BUD13 homolog (bud-13), Caenorhabditis elegans

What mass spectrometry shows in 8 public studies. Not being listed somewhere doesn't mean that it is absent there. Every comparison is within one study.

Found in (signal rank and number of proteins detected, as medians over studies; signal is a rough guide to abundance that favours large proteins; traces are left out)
whole organism [#2300 of 4800 (2 studies, 2100 to 2600)]
gonad [#1800 of 2700 (1 study)]
whole body [#3100 of 5300 (3 studies, 2900 to 3500)]
L4 larva [#3600 of 6000 (1 study)]

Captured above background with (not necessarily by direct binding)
streptavidin pull-downs of biotinylated proteins from whole Caenorhabditis elegans animals | DAF-16::TurboID pull-down vs control line pull-down, wild-type background | 33-fold (n=3)
streptavidin pull-downs of biotinylated proteins from whole Caenorhabditis elegans animals | DAF-16::TurboID pull-down in daf-2(e1370) vs control line pull-down | 250-fold (n=3)

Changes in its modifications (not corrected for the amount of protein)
S193 phosphorylation (P30640): L1 larvae of Caenorhabditis elegans | daf-15 knockdown vs control | 5.1-fold lower (n=10)